Proteins of day-10 horse conceptuses [1-244 of 734]

Horse conceptuses were flushed from the uterus of mares on day 10 after ovulation, when the spherical blastocyst is still small, migrates through the uterus and is enclosed in a glycoprotein capsule. This is the period of maternal recognition of pregnancy. Each whole conceptus was lysed and its proteins were measured by label-free mass spectrometry.

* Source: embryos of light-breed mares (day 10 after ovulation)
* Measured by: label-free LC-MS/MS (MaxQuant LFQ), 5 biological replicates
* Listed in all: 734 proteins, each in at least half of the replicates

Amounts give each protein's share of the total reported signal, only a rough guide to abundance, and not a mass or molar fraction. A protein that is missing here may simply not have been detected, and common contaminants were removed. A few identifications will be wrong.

Gene or accession	Protein name	Amount (%)	Seen in
ACTB	Actin, cytoplasmic 1	5.2	5/5
HSP90AB1	Heat shock protein HSP 90-beta	3.3	5/5
XP_023479927.1	histone H3.1	2.5	5/5
HSPA8	Heat shock cognate 71 kDa protein	2.1	5/5
XP_023487776.1	L-amino-acid oxidase	2	5/5
XP_005607147.1	peroxiredoxin-1	1.9	5/5
EEF1A1	Elongation factor 1-alpha 1	1.4	5/5
XP_023478054.1	60 kDa heat shock protein, mitochondrial	1.4	5/5
XP_001915132.2	elongation factor 2	1.3	5/5
NP_001093583.1	phospholipase A2, membrane associated	1.3	5/5
NP_001157328.1	glyceraldehyde-3-phosphate dehydrogenase	1.2	5/5
NP_001157345.1	endoplasmin precursor	1.2	5/5
XP_023499251.1	tubulin alpha-1B chain	1.2	5/5
NP_001182454.1	ATP synthase subunit beta, mitochondrial	1.1	5/5
XP_023486776.1	alcohol dehydrogenase	1	5/5
XP_001497639.1	protein-glutamine gamma-glutamyltransferase E	1	5/5
XP_023484632.1	78 kDa glucose-regulated protein	1	5/5
XP_005612929.1	ATP synthase subunit alpha, mitochondrial	0.99	5/5
XP_023474461.1	protein disulfide-isomerase A3	0.98	5/5
NP_001138352.1	L-lactate dehydrogenase A chain	0.96	5/5
NP_001254532.1	alpha-enolase	0.9	5/5
XP_023499379.1	keratin, type II cytoskeletal 8	0.9	5/5
XP_023495992.1	sodium/potassium-transporting ATPase subunit alpha-1 isoform X2	0.86	5/5
XP_023507491.1	fatty acid synthase isoform X5	0.86	5/5
XP_001917443.1	keratin, type I cytoskeletal 19	0.84	5/5
Q28388	Uterocalin	0.74	5/5
NP_001182455.1	malate dehydrogenase, mitochondrial	0.69	5/5
XP_005598859.1	fructose-bisphosphate aldolase A isoform X2	0.68	5/5
XP_023507538.1	protein disulfide-isomerase	0.66	5/5
HSP90AA1	Heat shock protein HSP 90-alpha	0.63	5/5
XP_014595948.2	L-lactate dehydrogenase B chain isoform X1	0.62	5/5
XP_005608931.1	fibroblast growth factor-binding protein 1	0.61	5/5
XP_023494089.1	glucoamylase S2-like	0.59	5/5
XP_001494315.1	malate dehydrogenase, cytoplasmic	0.58	5/5
XP_001495474.1	aspartate aminotransferase, mitochondrial	0.52	5/5
XP_001504932.1	calreticulin	0.52	5/5
FN1	Fibronectin	0.51	5/5
XP_014586970.1	40S ribosomal protein SA isoform X1	0.5	5/5
XP_001504396.1	vascular non-inflammatory molecule 3 isoform X1	0.49	5/5
B2M	Beta-2-microglobulin	0.47	5/5
XP_023485233.1	tubulin beta-4B chain	0.46	5/5
XP_023490182.1	ADP/ATP translocase 3	0.46	5/5
XP_023499904.1	tartrate-resistant acid phosphatase type 5 isoform X1	0.45	5/5
NP_001333005.2		0.44	5/5
XP_014589729.1	histone H2B type 1	0.44	5/5
XP_005603689.1	histone H2A type 1-H	0.41	5/5
EEF1G	Elongation factor 1-gamma	0.41	5/5
XP_023498320.1	nucleolin	0.4	5/5
XP_023496894.1	pyruvate kinase PKM isoform X2	0.39	5/5
XP_001504337.1	14-3-3 protein epsilon isoform X1	0.38	5/5
XP_023506876.1	pantetheinase isoform X3	0.37	5/5
XP_001496993.3	peptidyl-prolyl cis-trans isomerase A	0.37	5/5
NP_001157356.2	stress-70 protein, mitochondrial	0.36	5/5
UBB	Polyubiquitin-B	0.35	5/5
XP_023506881.1	vascular non-inflammatory molecule 2	0.35	5/5
XP_005614828.2	keratin, type I cytoskeletal 18	0.35	5/5
NP_001243850.1	poly(rC)-binding protein 1	0.34	5/5
XP_023476049.1	transketolase	0.33	5/5
NP_001229375.1	receptor of activated protein C kinase 1	0.33	5/5
XP_005601627.2	low-density lipoprotein receptor-related protein 2 isoform X1	0.33	5/5
XP_023488665.1	ezrin	0.33	5/5
NP_001182444.1	citrate synthase, mitochondrial	0.32	5/5
XP_005600080.1	leucine-rich PPR motif-containing protein, mitochondrial	0.32	5/5
XP_023490441.1	40S ribosomal protein S4, X isoform	0.31	5/5
XP_001494584.1	cofilin-1	0.31	5/5
XP_023482160.1	adenosylhomocysteinase isoform X1	0.31	5/5
XP_005599191.1	ganglioside GM2 activator isoform X1	0.3	5/5
XP_001503789.1	clathrin heavy chain 1 isoform X2	0.3	5/5
XP_023485358.1	transitional endoplasmic reticulum ATPase	0.3	5/5
XP_001493245.1	stanniocalcin-1	0.29	4/5
XP_005601451.1	isocitrate dehydrogenase	0.29	5/5
XP_023503117.1	GTP-binding nuclear protein Ran	0.29	5/5
XP_023495672.1	protein disulfide-isomerase A4	0.29	5/5
NP_001157357.1	fatty acid-binding protein, heart	0.28	5/5
XP_001504022.1	voltage-dependent anion-selective channel protein 2	0.28	5/5
NP_001157336.1	60S ribosomal protein L7	0.28	5/5
XP_023503887.1	immunoglobulin lambda-1 light chain	0.28	4/5
NP_001239505.1	60S acidic ribosomal protein P0	0.27	5/5
XP_001498024.1	40S ribosomal protein S2	0.26	5/5
XP_005597812.1	eukaryotic initiation factor 4A-I isoform X2	0.26	5/5
XP_001499589.1	T-complex protein 1 subunit theta	0.26	5/5
XP_005602441.1	bifunctional 3-phosphoadenosine 5-phosphosulfate synthase 2 isoform X2	0.26	5/5
XP_023492402.1	annexin A2 isoform X1	0.25	5/5
XP_023501673.1	tripeptidyl-peptidase 1	0.25	5/5
XP_014583708.1	14-3-3 protein zeta/delta	0.24	5/5
XP_001502441.1	prohibitin	0.23	5/5
XP_005608561.1	60S ribosomal protein L13	0.23	5/5
XP_023485009.1	60S ribosomal protein L7a	0.23	5/5
XP_023507421.1	nucleoside diphosphate kinase B isoform X1	0.23	5/5
XP_023473463.1	voltage-dependent anion-selective channel protein 1	0.22	5/5
XP_005615043.3	beta-hexosaminidase subunit beta isoform X1	0.22	5/5
XP_001501524.3	40S ribosomal protein S3a	0.21	5/5
XP_023481455.1	hydroxymethylglutaryl-CoA synthase, cytoplasmic	0.21	5/5
XP_001498993.3	cytochrome b-c1 complex subunit 1, mitochondrial isoform X2	0.21	5/5
XP_023481849.1	ribosome-binding protein 1 isoform X1	0.21	5/5
XP_023503720.1	serpin B11	0.21	5/5
XP_001496811.2	40S ribosomal protein S8	0.21	5/5
XP_001502551.3	aconitate hydratase, mitochondrial	0.21	5/5
XP_001501082.3	galectin-1	0.21	5/5
XP_001499464.1	T-complex protein 1 subunit zeta	0.2	5/5
XP_005610556.1	cystathionine gamma-lyase isoform X2	0.2	5/5
XP_001500635.2	T-complex protein 1 subunit epsilon	0.2	5/5
XP_023487019.1	phosphate carrier protein, mitochondrial isoform X2	0.2	4/5
XP_001497522.2	triosephosphate isomerase	0.2	5/5
XP_001503764.1	40S ribosomal protein S14	0.2	5/5
XP_001488074.1	40S ribosomal protein S9	0.2	5/5
NP_001296194.1	60S ribosomal protein L6	0.2	5/5
XP_001491228.1	tubulin beta chain	0.2	5/5
XP_023505096.1	60S ribosomal protein L8	0.2	5/5
XP_023475305.1	protein disulfide-isomerase A6	0.2	5/5
XP_023491582.1	6-phosphogluconate dehydrogenase, decarboxylating	0.19	5/5
XP_001500149.1	T-complex protein 1 subunit gamma	0.19	5/5
XP_023482794.1	heterogeneous nuclear ribonucleoprotein K isoform X1	0.19	5/5
XP_023508423.1	importin subunit beta-1	0.19	5/5
XP_023488714.1	acetyl-CoA acetyltransferase, cytosolic	0.19	5/5
XP_014596238.1	heterogeneous nuclear ribonucleoprotein A1 isoform X2	0.18	5/5
XP_005615050.2	nucleophosmin isoform X1	0.18	5/5
XP_001495497.2	intestinal-type alkaline phosphatase isoform X1	0.18	5/5
XP_001497915.1	prohibitin-2	0.18	5/5
XP_023496417.1	sulfhydryl oxidase 1	0.18	5/5
NP_001182442.1	60S ribosomal protein L18	0.18	5/5
XP_005613181.1	40S ribosomal protein S20	0.18	5/5
XP_014589790.1	chloride intracellular channel protein 1	0.18	5/5
XP_023503526.1	katanin p60 ATPase-containing subunit A-like 2 isoform X7	0.18	4/5
XP_001496413.1	40S ribosomal protein S6	0.17	5/5
XP_023489951.1	phosphoglycerate kinase 1	0.17	5/5
XP_023495166.1	heterogeneous nuclear ribonucleoproteins A2/B1 isoform X3	0.17	5/5
XP_001497114.1	40S ribosomal protein S18	0.17	5/5
XP_001499181.2	C-1-tetrahydrofolate synthase, cytoplasmic	0.17	5/5
XP_001494431.1	cytochrome b-c1 complex subunit 2, mitochondrial	0.17	5/5
NP_001075354.1	60S ribosomal protein L5	0.16	5/5
XP_001500782.3	aldose reductase	0.16	5/5
XP_023503757.1	cytosolic non-specific dipeptidase	0.16	5/5
XP_023475971.1	filamin-B isoform X3	0.16	5/5
XP_001492678.4	polyadenylate-binding protein 1	0.16	5/5
XP_023483227.1	cytoplasmic aconitate hydratase isoform X2	0.16	5/5
XP_023478057.1	10 kDa heat shock protein, mitochondrial isoform X2	0.16	5/5
XP_023476803.1	sodium/potassium-transporting ATPase subunit beta-3	0.16	5/5
XP_001494894.2	40S ribosomal protein S3	0.16	5/5
XP_001490657.3	glucose-6-phosphate isomerase	0.16	5/5
XP_005605384.2	epididymal secretory protein E1	0.15	5/5
XP_023491286.1	60S ribosomal protein L11 isoform X2	0.15	5/5
XP_001494361.1	beta-hexosaminidase subunit alpha	0.15	5/5
XP_023507972.1	probable ATP-dependent RNA helicase DDX5	0.15	5/5
XP_001490739.1	phosphatidylethanolamine-binding protein 1	0.15	5/5
XP_023496279.1	sodium/potassium-transporting ATPase subunit beta-1	0.15	5/5
XP_001503575.3	matrix metalloproteinase-26 isoform X2	0.15	4/5
XP_001918125.2	60S ribosomal protein L10a	0.15	5/5
NP_001137269.1	chitotriosidase-1 precursor	0.15	4/5
XP_014588370.1	V-type proton ATPase catalytic subunit A	0.14	5/5
XP_001500700.1	T-complex protein 1 subunit alpha isoform X1	0.14	5/5
XP_023488523.1	heterogeneous nuclear ribonucleoprotein U isoform X3	0.14	5/5
XP_023509404.1	serine hydroxymethyltransferase, cytosolic	0.14	5/5
XP_023474799.1	T-complex protein 1 subunit delta	0.14	5/5
XP_001492034.1	40S ribosomal protein S11	0.14	5/5
XP_023501327.1	ras-related protein Rab-11B	0.14	5/5
NP_001296410.1	40S ribosomal protein S12	0.14	5/5
XP_001498092.1	40S ribosomal protein S16	0.14	5/5
XP_023504865.1	elongation factor 1-delta isoform X7	0.14	5/5
TXN	Thioredoxin	0.13	5/5
XP_023506869.1	connective tissue growth factor	0.13	4/5
XP_023474734.1	glutamine--fructose-6-phosphate aminotransferase	0.13	5/5
XP_001918240.1	sorbitol dehydrogenase isoform X2	0.13	5/5
XP_023505435.1	alpha-actinin-4 isoform X2	0.13	5/5
XP_005603810.1	heat shock 70 kDa protein 1-like	0.13	5/5
XP_023492389.1	annexin A5 isoform X2	0.12	5/5
XP_023486854.1	cytoskeleton-associated protein 4	0.12	5/5
XP_023498047.1	bifunctional purine biosynthesis protein PURH	0.12	5/5
XP_014591083.1	serine peptidase inhibitor clade A (alpha-1 antiproteinase, antitrypsin) member 14 isoform X1	0.12	3/5
XP_023499756.1	T-complex protein 1 subunit beta	0.12	5/5
XP_023492038.1	cathepsin B isoform X1	0.12	5/5
XP_014596485.1	insulin-like growth factor 2 mRNA-binding protein 1 isoform X2	0.12	5/5
XP_001488416.1	T-complex protein 1 subunit eta	0.12	5/5
XP_023504397.1	glutamate dehydrogenase 1, mitochondrial	0.12	5/5
XP_023490093.1	pseudouridine-5-phosphatase	0.12	5/5
XP_003362438.1	60S ribosomal protein L19	0.12	5/5
XP_005597453.1	ATP-citrate synthase isoform X3	0.12	5/5
XP_001499298.1	60S ribosomal protein L23a	0.11	5/5
NP_001333141.1	keratin, type II cytoskeletal 7	0.11	5/5
XP_023510051.1	stress-induced-phosphoprotein 1	0.11	5/5
XP_023493212.1	cytochrome c oxidase subunit 4 isoform 1, mitochondrial	0.11	5/5
XP_001502746.2	neutral alpha-glucosidase AB isoform X2	0.11	5/5
XP_001492525.1	60S ribosomal protein L27	0.11	5/5
XP_001497792.3	26S proteasome non-ATPase regulatory subunit 2	0.11	5/5
XP_001502276.1	elongation factor Tu, mitochondrial	0.11	5/5
XP_023507843.1	Na(+)/H(+) exchange regulatory cofactor NHE-RF1 isoform X2	0.11	5/5
XP_001502641.2	staphylococcal nuclease domain-containing protein 1	0.1	5/5
XP_023489912.1	ubiquitin-like modifier-activating enzyme 1	0.1	5/5
XP_023473155.1	annexin A6 isoform X1	0.1	5/5
XP_001500251.2	60S ribosomal protein L12	0.1	5/5
XP_001496751.2	60S ribosomal protein L22	0.1	5/5
XP_001490326.4	cathepsin Z	0.1	4/5
XP_001488980.1	bifunctional glutamate/proline--tRNA ligase isoform X2	0.1	5/5
XP_005599065.2	heat shock protein 75 kDa, mitochondrial	0.098	5/5
XP_001497144.1	60S ribosomal protein L4	0.097	5/5
XP_023477129.1	lambda-crystallin homolog	0.097	5/5
XP_001504953.1	60S ribosomal protein L27a	0.097	5/5
XP_005606992.1	ATP synthase subunit gamma, mitochondrial isoform X1	0.096	5/5
XP_001491926.1	60S ribosomal protein L13a	0.096	5/5
XP_014595593.1	phosphoglucomutase-1 isoform X2	0.096	5/5
XP_014583788.1	profilin-1	0.095	5/5
XP_005603262.1	heterogeneous nuclear ribonucleoproteins C1/C2 isoform X4	0.095	5/5
XP_001504528.1	heat shock protein beta-1	0.094	5/5
XP_001488579.1	coatomer subunit gamma-1	0.094	5/5
XP_023481225.1	60S ribosomal protein L18a	0.093	5/5
XP_005605467.1	legumain isoform X1	0.092	4/5
XP_001502098.3	60S ribosomal protein L35	0.09	4/5
XP_023473551.1	alpha-aminoadipic semialdehyde dehydrogenase isoform X2	0.09	5/5
XP_001492347.3	multifunctional protein ADE2	0.09	5/5
XP_001504999.3	40S ribosomal protein S13	0.09	5/5
XP_023500055.1	polypyrimidine tract-binding protein 1 isoform X8	0.089	5/5
XP_023472807.1	heterogeneous nuclear ribonucleoprotein H isoform X6	0.089	5/5
XP_023488108.1	rab GDP dissociation inhibitor beta isoform X1	0.087	5/5
HK2	Hexokinase-2	0.087	5/5
XP_001498225.2	threonine--tRNA ligase, cytoplasmic	0.087	5/5
XP_001494663.1	60S ribosomal protein L15	0.086	4/5
XP_001501094.1	aspartate aminotransferase, cytoplasmic	0.086	5/5
XP_023472846.1	heterogeneous nuclear ribonucleoprotein A/B isoform X2	0.085	5/5
XP_023475638.1	dolichyl-diphosphooligosaccharide--protein glycosyltransferase subunit 1	0.085	5/5
XP_005610895.2	peptidyl-prolyl cis-trans isomerase FKBP4	0.084	5/5
XP_023482468.1	exportin-2	0.083	5/5
XP_023500727.1	hypoxia up-regulated protein 1 isoform X3	0.083	5/5
XP_014583228.1	60S ribosomal protein L17	0.082	5/5
XP_023481726.1	glycogen phosphorylase, brain form isoform X2	0.082	5/5
XP_023482390.1	14-3-3 protein beta/alpha	0.081	5/5
XP_023497317.1	phosphoglycerate mutase 1	0.081	5/5
XP_005607233.1	adenylyl cyclase-associated protein 1 isoform X1	0.081	5/5
XP_001490025.1	programmed cell death 6-interacting protein isoform X2	0.081	5/5
XP_001490464.1	cytochrome b-c1 complex subunit 7	0.081	4/5
RBP4	Retinol-binding protein 4	0.079	4/5
NP_001093231.1	peptidyl-prolyl cis-trans isomerase B	0.078	5/5
XP_005601756.1	NADH-ubiquinone oxidoreductase 75 kDa subunit, mitochondrial isoform X2	0.078	5/5
TF	Serotransferrin	0.078	5/5
XP_001502833.1	trifunctional enzyme subunit alpha, mitochondrial	0.077	5/5
XP_001504313.2	glyoxalase domain-containing protein 4	0.077	5/5
XP_001493593.1	heat shock protein 105 kDa isoform X2	0.076	5/5
XP_001490312.3	inositol oxygenase	0.076	5/5
XP_001495410.2	40S ribosomal protein S5	0.076	5/5
XP_005606705.1	60S ribosomal protein L3	0.074	3/5
XP_023511181.1	14-3-3 protein gamma	0.074	5/5
XP_023485436.1	bifunctional UDP-N-acetylglucosamine 2-epimerase/N-acetylmannosamine kinase isoform X2	0.073	5/5
XP_023493398.1	beta-mannosidase	0.073	5/5
XP_001918259.2	heat shock 70 kDa protein 4 isoform X1	0.073	5/5
XP_001492207.2	pyruvate dehydrogenase E1 component subunit alpha, somatic form, mitochondrial	0.071	5/5

Alongside housekeeping, chaperone and glycolytic proteins, the list holds trophectoderm keratins 8 and 19 and secreted or membrane proteins such as phospholipase A2, fibroblast growth factor-binding protein 1 and fibronectin. Uterocalin, a lipocalin secreted by the endometrium that binds to the equine embryonic capsule, is most likely of maternal origin and was taken up from uterine fluid.